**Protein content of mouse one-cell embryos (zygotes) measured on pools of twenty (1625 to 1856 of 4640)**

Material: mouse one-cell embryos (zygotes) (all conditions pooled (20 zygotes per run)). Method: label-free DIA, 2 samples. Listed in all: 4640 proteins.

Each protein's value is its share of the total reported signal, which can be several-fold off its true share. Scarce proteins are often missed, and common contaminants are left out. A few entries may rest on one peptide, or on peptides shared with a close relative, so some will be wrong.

| rank | gene | accession | protein name | amount (ppm) |
| --- | --- | --- | --- | --- |
| 1625 | Tarbp2 | P97473 | RISC-loading complex subunit TARBP2 | 71 |
| 1626 | Ptgfrn | Q9WV91 | Prostaglandin F2 receptor negative regulator | 71 |
| 1627 | Cd2bp2 | Q9CWK3 | CD2 antigen cytoplasmic tail-binding protein 2 | 71 |
| 1628 | Bhmt | O35490 | Betaine--homocysteine S-methyltransferase 1 | 71 |
| 1629 | Slc23a2 | Q9EPR4 | Solute carrier family 23 member 2 | 71 |
| 1630 | Cox6c | Q9CPQ1 | Cytochrome c oxidase subunit 6C | 71 |
| 1631 | Degs1 | O09005 | Sphingolipid delta(4)-desaturase DES1 | 71 |
| 1632 | Mlycd | Q99J39 | Malonyl-CoA decarboxylase, mitochondrial | 71 |
| 1633 | Usp47 | Q8BY87 | Ubiquitin carboxyl-terminal hydrolase 47 | 70 |
| 1634 | Akt3 | Q9WUA6 | RAC-gamma serine/threonine-protein kinase | 70 |
| 1635 | H1-3 | P43277 | Histone H1.3 | 70 |
| 1636 | Numa1 | E9Q7G0 | Nuclear mitotic apparatus protein 1 | 70 |
| 1637 | Plk1 | Q07832 | Serine/threonine-protein kinase PLK1 | 70 |
| 1638 | Ndrg4 | Q8BTG7 | Protein NDRG4 | 70 |
| 1639 | Mbtd1 | Q6P5G3 | MBT domain-containing protein 1 | 70 |
| 1640 | Ccdc186 | Q8C9S4 | Coiled-coil domain-containing protein 186 | 70 |
| 1641 | Polr2c | P97760 | DNA-directed RNA polymerase II subunit RPB3 | 70 |
| 1642 | Ankrd44 | B2RXR6 | Serine/threonine-protein phosphatase 6 regulatory ankyrin repeat subunit B | 70 |
| 1643 | Mtfr2 | Q8VED8 | Mitochondrial fission regulator 2 | 70 |
| 1644 | Carnmt1 | Q80UY1 | Carnosine N-methyltransferase | 70 |
| 1645 | Cbr4 | Q91VT4 | 3-oxoacyl-[acyl-carrier-protein] reductase | 70 |
| 1646 | Mgat4a | Q812G0 | Alpha-1,3-mannosyl-glycoprotein 4-beta-N-acetylglucosaminyltransferase A | 70 |
| 1647 | Hdhd5 | Q91WM2 | Haloacid dehalogenase-like hydrolase domain-containing 5 | 70 |
| 1648 | Slc25a20 | Q9Z2Z6 | Mitochondrial carnitine/acylcarnitine carrier protein | 70 |
| 1649 | Rab27a | Q9ERI2 | Ras-related protein Rab-27A | 70 |
| 1650 | Vps51 | Q3UVL4 | Vacuolar protein sorting-associated protein 51 homolog | 69 |
| 1651 | Ppp6c | Q9CQR6 | Serine/threonine-protein phosphatase 6 catalytic subunit | 69 |
| 1652 | Gart | Q64737 | Trifunctional purine biosynthetic protein adenosine-3 | 69 |
| 1653 | Api5 | O35841 | Apoptosis inhibitor 5 | 69 |
| 1654 | Oog3 | Q3UWY1 | Oogenesin-3 | 69 |
| 1655 | Abcc1 | O35379 | Multidrug resistance-associated protein 1 | 69 |
| 1656 | Amfr | Q9R049 | E3 ubiquitin-protein ligase AMFR | 69 |
| 1657 | Srrm1 | Q52KI8 | Serine/arginine repetitive matrix protein 1 | 69 |
| 1658 | Rab32 | Q9CZE3 | Ras-related protein Rab-32 | 69 |
| 1659 | Trip13 | Q3UA06 | Pachytene checkpoint protein 2 homolog | 69 |
| 1660 | Lsm5 | P62322 | U6 snRNA-associated Sm-like protein LSm5 | 69 |
| 1661 | Srpk1 | O70551 | SRSF protein kinase 1 | 69 |
| 1662 | Yipf6 | Q8BR70 | Protein YIPF6 | 69 |
| 1663 | Tdrd1 | Q99MV1 | Tudor domain-containing protein 1 | 69 |
| 1664 | Thrap3 | Q569Z6 | Thyroid hormone receptor-associated protein 3 | 69 |
| 1665 | Arhgap17 | Q3UIA2 | Rho GTPase-activating protein 17 | 69 |
| 1666 | Abhd13 | Q80UX8 | Protein ABHD13 | 69 |
| 1667 | Ttc9c | Q810A3 | Tetratricopeptide repeat protein 9C | 69 |
| 1668 | Tdrkh | Q80VL1 | Tudor and KH domain-containing protein | 69 |
| 1669 | Cbr3 | Q8K354 | Carbonyl reductase [NADPH] 3 | 69 |
| 1670 | Kif4 | P33174 | Chromosome-associated kinesin KIF4 | 68 |
| 1671 | Msh2 | P43247 | DNA mismatch repair protein Msh2 | 68 |
| 1672 | Zfpl1 | Q9DB43 | Zinc finger protein-like 1 | 68 |
| 1673 | Dtl | Q3TLR7 | Denticleless protein homolog | 68 |
| 1674 | Lig4 | Q8BTF7 | DNA ligase 4 | 68 |
| 1675 | Lmo1 | Q924W9 | Rhombotin-1 | 68 |
| 1676 | Fbxw11 | Q5SRY7 | F-box/WD repeat-containing protein 11 | 68 |
| 1677 | Cmtr2 | Q8BWQ4 | Cap-specific mRNA (nucleoside-2'-O-)-methyltransferase 2 | 68 |
| 1678 | Ap1s1 | P61967 | AP-1 complex subunit sigma-1A | 68 |
| 1679 | Fntb | Q8K2I1 | Protein farnesyltransferase subunit beta | 68 |
| 1680 | Atp9a | O70228 | Probable phospholipid-transporting ATPase IIA | 68 |
| 1681 | Arrdc1 | Q99KN1 | Arrestin domain-containing protein 1 | 68 |
| 1682 | Ppm1f | Q8CGA0 | Protein phosphatase 1F | 68 |
| 1683 | Eps15 | P42567 | Epidermal growth factor receptor substrate 15 | 68 |
| 1684 | Rnf141 | Q99MB7 | RING finger protein 141 | 68 |
| 1685 | Itpr1 | P11881 | Inositol 1,4,5-trisphosphate-gated calcium channel ITPR1 | 67 |
| 1686 | Fkbp3 | Q62446 | Peptidyl-prolyl cis-trans isomerase FKBP3 | 67 |
| 1687 | Nit2 | Q9JHW2 | Omega-amidase NIT2 | 67 |
| 1688 | Igsf3 | Q6ZQA6 | Immunoglobulin superfamily member 3 | 67 |
| 1689 | Cpap | Q569L8 | Centrosomal P4.1-associated protein | 67 |
| 1690 | Rpl24 | Q8BP67 | Large ribosomal subunit protein eL24 | 67 |
| 1691 | Akr1b7 | P21300 | Aldo-keto reductase family 1 member B7 | 67 |
| 1692 | Trappc5 | Q9CQA1 | Trafficking protein particle complex subunit 5 | 67 |
| 1693 | Ptpa | P58389 | Serine/threonine-protein phosphatase 2A activator | 67 |
| 1694 | Vps45 | P97390 | Vacuolar protein sorting-associated protein 45 | 67 |
| 1695 | Aimp1 | P31230 | Aminoacyl tRNA synthase complex-interacting multifunctional protein 1 | 67 |
| 1696 | Pfdn5 | Q9WU28 | Prefoldin subunit 5 | 67 |
| 1697 | Tmem41b | Q8K1A5 | Transmembrane protein 41B | 67 |
| 1698 | Znrd2 | P56873 | Protein ZNRD2 | 67 |
| 1699 | Spdl1 | Q923A2 | Protein Spindly | 67 |
| 1700 | Ezh2 | Q61188 | Histone-lysine N-methyltransferase EZH2 | 66 |
| 1701 | Pex1 | Q5BL07 | Peroxisomal ATPase PEX1 | 66 |
| 1702 | Srrt | Q99MR6 | Serrate RNA effector molecule homolog | 66 |
| 1703 | Arhgap28 | Q8BN58 | Rho GTPase-activating protein 28 | 66 |
| 1704 | Btg4 | O70552 | Protein BTG4 | 66 |
| 1705 | Skic8 | Q9ERF3 | Superkiller complex protein 8 | 66 |
| 1706 | Tmem168 | Q91VX9 | Transmembrane protein 168 | 66 |
| 1707 | Ppip5k2 | Q6ZQB6 | Inositol hexakisphosphate and diphosphoinositol-pentakisphosphate kinase 2 | 66 |
| 1708 | Rpa3 | Q9CQ71 | Replication protein A 14 kDa subunit | 66 |
| 1709 | Ethe1 | Q9DCM0 | Persulfide dioxygenase ETHE1, mitochondrial | 66 |
| 1710 | Cnot2 | Q8C5L3 | CCR4-NOT transcription complex subunit 2 | 66 |
| 1711 | Lmf2 | Q8C3X8 | Lipase maturation factor 2 | 66 |
| 1712 | Znfx1 | Q8R151 | NFX1-type zinc finger-containing protein 1 | 66 |
| 1713 | U2af1 | Q9D883 | Splicing factor U2AF 35 kDa subunit | 66 |
| 1714 | Psen1 | P49769 | Presenilin-1 | 66 |
| 1715 | Tmod3 | Q9JHJ0 | Tropomodulin-3 | 66 |
| 1716 | Wdr20 | Q9D5R2 | WD repeat-containing protein 20 | 66 |
| 1717 | Cyth2 | P63034 | Cytohesin-2 | 65 |
| 1718 | Snrpd2 | P62317 | Small nuclear ribonucleoprotein Sm D2 | 65 |
| 1719 | Srp54 | P14576 | Signal recognition particle subunit SRP54 | 65 |
| 1720 | Timm9 | Q9WV98 | Mitochondrial import inner membrane translocase subunit Tim9 | 65 |
| 1721 | Oard1 | Q8R5F3 | ADP-ribose glycohydrolase OARD1 | 65 |
| 1722 | Rnps1 | Q99M28 | RNA-binding protein with serine-rich domain 1 | 65 |
| 1723 | Flad1 | Q8R123 | FAD synthase | 65 |
| 1724 | Reep5 | Q60870 | Receptor expression-enhancing protein 5 | 65 |
| 1725 | Serbp1 | Q9CY58 | SERPINE1 mRNA-binding protein 1 | 65 |
| 1726 | Prpf8 | Q99PV0 | Pre-mRNA-processing-splicing factor 8 | 65 |
| 1727 | Rpl18a | P62717 | Large ribosomal subunit protein eL20 | 65 |
| 1728 | Sytl4 | Q9R0Q1 | Synaptotagmin-like protein 4 | 65 |
| 1729 | Selenof | Q9ERR7 | Selenoprotein F | 65 |
| 1730 | Cycs | P62897 | Cytochrome c, somatic | 65 |
| 1731 | Fasn | P19096 | Fatty acid synthase | 65 |
| 1732 | Acaa1a | Q921H8 | 3-ketoacyl-CoA thiolase A, peroxisomal | 65 |
| 1733 | Atl3 | Q91YH5 | Atlastin-3 | 65 |
| 1734 | Aldoc | P05063 | Fructose-bisphosphate aldolase C | 65 |
| 1735 | Hscb | Q8K3A0 | Iron-sulfur cluster co-chaperone protein HscB | 65 |
| 1736 | Srp9 | P49962 | Signal recognition particle 9 kDa protein | 65 |
| 1737 | Elac2 | Q80Y81 | Zinc phosphodiesterase ELAC protein 2 | 65 |
| 1738 | Ttc4 | Q8R3H9 | Tetratricopeptide repeat protein 4 | 64 |
| 1739 | Scyl1 | Q9EQC5 | N-terminal kinase-like protein | 64 |
| 1740 | Kif9 | Q9WV04 | Kinesin-like protein KIF9 | 64 |
| 1741 | Trmt2a | Q8BNV1 | tRNA (uracil-5-)-methyltransferase homolog A | 64 |
| 1742 | Gnai2 | P08752 | Guanine nucleotide-binding protein G(i) subunit alpha-2 | 64 |
| 1743 | Nek3 | Q9R0A5 | Serine/threonine-protein kinase Nek3 | 64 |
| 1744 | Msra | Q9D6Y7 | Mitochondrial peptide methionine sulfoxide reductase | 64 |
| 1745 | Slc35f6 | Q8VE96 | Solute carrier family 35 member F6 | 64 |
| 1746 | Nub1 | P54729 | NEDD8 ultimate buster 1 | 64 |
| 1747 | Mcat | Q8R3F5 | Malonyl-CoA-acyl carrier protein transacylase, mitochondrial | 64 |
| 1748 | Tdrd3 | Q91W18 | Tudor domain-containing protein 3 | 64 |
| 1749 | Lrpprc | Q6PB66 | Leucine-rich PPR motif-containing protein, mitochondrial | 63 |
| 1750 | Htra1 | Q9R118 | Serine protease HTRA1 | 63 |
| 1751 | Tmsb10 | Q6ZWY8 | Thymosin beta-10 | 63 |
| 1752 | Akap4 | Q60662 | A-kinase anchor protein 4 | 63 |
| 1753 | Esrp1 | Q3US41 | Epithelial splicing regulatory protein 1 | 63 |
| 1754 | Mcmbp | Q8R3C0 | Mini-chromosome maintenance complex-binding protein | 63 |
| 1755 | Mief1 | Q8BGV8 | Mitochondrial dynamics protein MID51 | 63 |
| 1756 | Trmt112 | Q9DCG9 | Multifunctional methyltransferase subunit TRM112-like protein | 63 |
| 1757 | Rer1 | Q9CQU3 | Protein RER1 | 63 |
| 1758 | Mthfd2 | P18155 | Bifunctional methylenetetrahydrofolate dehydrogenase/cyclohydrolase, mitochondrial | 63 |
| 1759 | Nmt1 | O70310 | Glycylpeptide N-tetradecanoyltransferase 1 | 63 |
| 1760 | Stambp | Q9CQ26 | STAM-binding protein | 63 |
| 1761 | Cox4i1 | P19783 | Cytochrome c oxidase subunit 4 isoform 1, mitochondrial | 62 |
| 1762 | Ipcef1 | Q5DU31 | Interactor protein for cytohesin exchange factors 1 | 62 |
| 1763 | Fus | P56959 | RNA-binding protein FUS | 62 |
| 1764 | Pabpn1l | Q5XFR0 | Embryonic polyadenylate-binding protein 2 | 62 |
| 1765 | Trps1 | Q925H1 | Zinc finger transcription factor Trps1 | 62 |
| 1766 | Faah | O08914 | Fatty-acid amide hydrolase 1 | 62 |
| 1767 | Vps33b | P59016 | Vacuolar protein sorting-associated protein 33B | 62 |
| 1768 | Lztfl1 | Q9JHQ5 | Leucine zipper transcription factor-like protein 1 | 62 |
| 1769 | Gale | Q8R059 | UDP-glucose 4-epimerase | 62 |
| 1770 | Trnt1 | Q8K1J6 | CCA tRNA nucleotidyltransferase 1, mitochondrial | 62 |
| 1771 | Alg13 | Q9D8C3 | UDP-N-acetylglucosamine transferase subunit ALG13 | 62 |
| 1772 | Aurka | P97477 | Aurora kinase A | 62 |
| 1773 | Abcd3 | P55096 | ATP-binding cassette sub-family D member 3 | 62 |
| 1774 | Entpd1 | P55772 | Ectonucleoside triphosphate diphosphohydrolase 1 | 62 |
| 1775 | Scyl2 | Q8CFE4 | SCY1-like protein 2 | 62 |
| 1776 | Patl2 | A2ARM1 | Protein PAT1 homolog 2 | 62 |
| 1777 | Mtx1 | P47802 | Metaxin-1 | 62 |
| 1778 | Cds1 | P98191 | Phosphatidate cytidylyltransferase 1 | 62 |
| 1779 | Aprt | P08030 | Adenine phosphoribosyltransferase | 62 |
| 1780 | Bzw1 | Q9CQC6 | eIF5-mimic protein 2 | 62 |
| 1781 | Larp4b | Q6A0A2 | La-related protein 4B | 62 |
| 1782 | Ube2a | Q9Z255 | Ubiquitin-conjugating enzyme E2 A | 62 |
| 1783 | Tmem126a | Q9D8Y1 | Transmembrane protein 126A | 61 |
| 1784 | Nudt9 | Q8BVU5 | ADP-ribose pyrophosphatase, mitochondrial | 61 |
| 1785 | Tulp3 | O88413 | Tubby-related protein 3 | 61 |
| 1786 | Cutc | Q9D8X1 | Copper homeostasis protein cutC homolog | 61 |
| 1787 | Obsl1 | D3YYU8 | Obscurin-like protein 1 | 61 |
| 1788 | Timm50 | Q9D880 | Mitochondrial import inner membrane translocase subunit TIM50 | 61 |
| 1789 | Dnajb6 | O54946 | DnaJ homolog subfamily B member 6 | 61 |
| 1790 | Fbxo7 | Q3U7U3 | F-box only protein 7 | 61 |
| 1791 | Cpsf1 | Q9EPU4 | Cleavage and polyadenylation specificity factor subunit 1 | 61 |
| 1792 | Snrnp200 | Q6P4T2 | U5 small nuclear ribonucleoprotein 200 kDa helicase | 61 |
| 1793 | Carm1 | Q9WVG6 | Histone-arginine methyltransferase CARM1 | 61 |
| 1794 | Abcb1b | P06795 | ATP-dependent translocase ABCB1 | 61 |
| 1795 | Afg3l1 | Q920A7 | Mitochondrial inner membrane m-AAA protease component AFG3L1 | 61 |
| 1796 | Vcpip1 | Q8CDG3 | Deubiquitinating protein VCPIP1 | 61 |
| 1797 | Tk2 | Q9R088 | Thymidine kinase 2, mitochondrial | 61 |
| 1798 | Usp48 | Q3V0C5 | Ubiquitin carboxyl-terminal hydrolase 48 | 60 |
| 1799 | Lzts1 | P60853 | Leucine zipper putative tumor suppressor 1 | 60 |
| 1800 | Gmppb | Q8BTZ7 | Mannose-1-phosphate guanylyltransferase catalytic subunit beta | 60 |
| 1801 | Gdi1 | P50396 | Rab GDP dissociation inhibitor alpha | 60 |
| 1802 | Clcn5 | Q9WVD4 | H(+)/Cl(-) exchange transporter 5 | 60 |
| 1803 | Kif1b | Q60575 | Kinesin-like protein KIF1B | 60 |
| 1804 | Sec16a | E9QAT4 | Protein transport protein Sec16A | 60 |
| 1805 | Zcchc8 | Q9CYA6 | Zinc finger CCHC domain-containing protein 8 | 60 |
| 1806 | Tsfm | Q9CZR8 | Elongation factor Ts, mitochondrial | 60 |
| 1807 | Acads | Q07417 | Short-chain specific acyl-CoA dehydrogenase, mitochondrial | 60 |
| 1808 | Csnk2a1 | Q60737 | Casein kinase II subunit alpha | 60 |
| 1809 | Wdr47 | Q8CGF6 | WD repeat-containing protein 47 | 60 |
| 1810 | Glce | Q9EPS3 | D-glucuronyl C5-epimerase | 60 |
| 1811 | Ampd3 | O08739 | AMP deaminase 3 | 60 |
| 1812 | Galnt12 | Q8BGT9 | Polypeptide N-acetylgalactosaminyltransferase 12 | 60 |
| 1813 | Crnkl1 | P63154 | Crooked neck-like protein 1 | 60 |
| 1814 | Ap3m1 | Q9JKC8 | AP-3 complex subunit mu-1 | 60 |
| 1815 | Wdr11 | Q8K1X1 | WD repeat-containing protein 11 | 60 |
| 1816 | Snrnp70 | Q62376 | U1 small nuclear ribonucleoprotein 70 kDa | 60 |
| 1817 | Amn1 | B8JKV0 | Protein AMN1 homolog | 60 |
| 1818 | Scamp2 | Q9ERN0 | Secretory carrier-associated membrane protein 2 | 60 |
| 1819 | Ufsp2 | Q99K23 | Ufm1-specific protease 2 | 60 |
| 1820 | Pex26 | Q8BGI5 | Peroxisome assembly protein 26 | 59 |
| 1821 | Glrx5 | Q80Y14 | Glutaredoxin-related protein 5, mitochondrial | 59 |
| 1822 | Cd2ap | Q9JLQ0 | CD2-associated protein | 59 |
| 1823 | Yars2 | Q8BYL4 | Tyrosine--tRNA ligase, mitochondrial | 59 |
| 1824 | Txndc9 | Q9CQ79 | Thioredoxin domain-containing protein 9 | 59 |
| 1825 | Bod1l | E9Q6J5 | Biorientation of chromosomes in cell division protein 1-like 1 | 59 |
| 1826 | Pdcd10 | Q8VE70 | Programmed cell death protein 10 | 59 |
| 1827 | Acadvl | P50544 | Very long-chain specific acyl-CoA dehydrogenase, mitochondrial | 59 |
| 1828 | Kpna3 | O35344 | Importin subunit alpha-4 | 59 |
| 1829 | Fbxo30 | Q8BJL1 | F-box only protein 30 | 59 |
| 1830 | Igsf8 | Q8R366 | Immunoglobulin superfamily member 8 | 59 |
| 1831 | Pabpn1 | Q8CCS6 | Polyadenylate-binding protein 2 | 59 |
| 1832 | Cnot11 | Q9CWN7 | CCR4-NOT transcription complex subunit 11 | 59 |
| 1833 | Alg5 | Q9DB25 | Dolichyl-phosphate beta-glucosyltransferase | 59 |
| 1834 | Zfyve16 | Q80U44 | Zinc finger FYVE domain-containing protein 16 | 59 |
| 1835 | Prpf19 | Q99KP6 | Pre-mRNA-processing factor 19 | 59 |
| 1836 | Snx18 | Q91ZR2 | Sorting nexin-18 | 59 |
| 1837 | Dhrs13 | Q5SS80 | Dehydrogenase/reductase SDR family member 13 | 59 |
| 1838 | Natd1 | Q9DBW3 | Protein NATD1 | 59 |
| 1839 | Dhodh | O35435 | Dihydroorotate dehydrogenase (quinone), mitochondrial | 59 |
| 1840 | Anxa2 | P07356 | Annexin A2 | 59 |
| 1841 | Dusp12 | Q9D0T2 | Dual specificity protein phosphatase 12 | 59 |
| 1842 | Mon2 | Q80TL7 | Protein MON2 homolog | 59 |
| 1843 | Chd4 | Q6PDQ2 | Chromodomain-helicase-DNA-binding protein 4 | 58 |
| 1844 | Ssr1 | Q9CY50 | Translocon-associated protein subunit alpha | 58 |
| 1845 | Nxn | P97346 | Nucleoredoxin | 58 |
| 1846 | Armc8 | Q9DBR3 | Armadillo repeat-containing protein 8 | 58 |
| 1847 | Naxd | Q9CZ42 | ATP-dependent (S)-NAD(P)H-hydrate dehydratase | 58 |
| 1848 | Tmem245 | B1AZA5 | Transmembrane protein 245 | 58 |
| 1849 | Psmc5 | P62196 | 26S proteasome regulatory subunit 8 | 58 |
| 1850 | Tpr | F6ZDS4 | Nucleoprotein TPR | 58 |
| 1851 | Phex | P70669 | Phosphate-regulating neutral endopeptidase PHEX | 58 |
| 1852 | Psmd10 | Q9Z2X2 | 26S proteasome non-ATPase regulatory subunit 10 | 58 |
| 1853 | Ndufb5 | Q9CQH3 | NADH dehydrogenase [ubiquinone] 1 beta subcomplex subunit 5, mitochondrial | 58 |
| 1854 | Sfn | O70456 | 14-3-3 protein sigma | 58 |
| 1855 | Nup88 | Q8CEC0 | Nuclear pore complex protein Nup88 | 58 |
| 1856 | Hnrnpd | Q60668 | Heterogeneous nuclear ribonucleoprotein D0 | 58 |